PS O-38:4

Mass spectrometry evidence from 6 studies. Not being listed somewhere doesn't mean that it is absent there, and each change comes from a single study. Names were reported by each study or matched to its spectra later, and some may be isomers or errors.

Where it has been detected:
• cultured cells (Trypanosoma brucei brucei)	2 studies
• frontal cortex (Homo sapiens)	1 study
• blood (Homo sapiens)	1 study
• RCC4 cells (Homo sapiens)	1 study
• brain (Mus musculus)	1 study
• spinal cord (Mus musculus)	1 study

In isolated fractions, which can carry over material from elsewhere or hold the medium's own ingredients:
• frontal cortex, extracellular vesicles (Homo sapiens)	1 study

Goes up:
• brain of Plp1-iCKO-Myrf mice; Cre-positive (Myrf loss) vs Cre-negative, 6 weeks after tamoxifen: 23× (n=3)
• brain of Plp1-iCKO-Myrf mice; Cre-positive (Myrf loss) vs Cre-negative, 12 weeks after tamoxifen: 3.9× (n=5)
• spinal cord of Plp1-iCKO-Myrf mice; Cre-positive (Myrf loss) vs Cre-negative, 12 weeks after tamoxifen: 19× (n=5)
• spinal cord of Plp1-iCKO-Myrf mice; Cre-positive (Myrf loss) vs Cre-negative, 18 weeks after tamoxifen: 3.1× (n=8)

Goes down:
• cultured bloodstream-form Trypanosoma brucei brucei strain 427 cells; MMV689028 (0.5 µM, 5 h) vs DMSO: 1.5× (n=4)
• cultured bloodstream-form Trypanosoma brucei brucei strain 427 cells; MMV689029 (0.5 µM, 5 h) vs DMSO: 1.7× (n=4)